**Protein C immunoprecipitation from blood plasma of 10-year-old children compared with control pull-downs**

Protein C is a vitamin K-dependent plasma zymogen made by the liver. Once activated by thrombin bound to thrombomodulin, it switches off coagulation factors Va and VIIIa together with its cofactor protein S. Plasma from healthy 10-year-olds was immunoprecipitated with an anti-Protein C antibody or taken through a control pull-down, and the captured proteins were identified by label-free data-independent mass spectrometry. Plasma levels of Protein C are low at birth and rise through childhood, which is part of what is known as developmental haemostasis.

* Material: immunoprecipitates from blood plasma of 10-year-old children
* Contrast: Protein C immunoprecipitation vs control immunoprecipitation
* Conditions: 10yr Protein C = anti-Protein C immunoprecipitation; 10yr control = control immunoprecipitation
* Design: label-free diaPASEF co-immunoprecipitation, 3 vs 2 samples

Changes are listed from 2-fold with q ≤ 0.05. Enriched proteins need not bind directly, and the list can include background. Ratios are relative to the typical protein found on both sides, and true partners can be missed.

Of 226 proteins tested, 1 was enriched.

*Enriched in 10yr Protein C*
PROC [P04070]: 270×.

Protein C itself is clearly enriched over the control pull-down, which confirms that the antibody captured its target.